# Cavia porcellus SCARF2, Uncharacterized protein

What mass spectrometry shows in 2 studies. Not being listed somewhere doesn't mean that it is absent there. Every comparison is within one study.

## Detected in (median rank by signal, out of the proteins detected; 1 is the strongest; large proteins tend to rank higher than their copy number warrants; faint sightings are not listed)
- sclera | rank 1700 of 6100 (1 study)
- choroid | rank 4000 of 6700 (1 study)

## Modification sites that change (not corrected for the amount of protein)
- S694 phosphorylation (XP_003478416.2): left ventricle free wall of guinea pig hearts; aortic constriction plus isoproterenol heart failure vs sham control: 1.5× higher (n=4)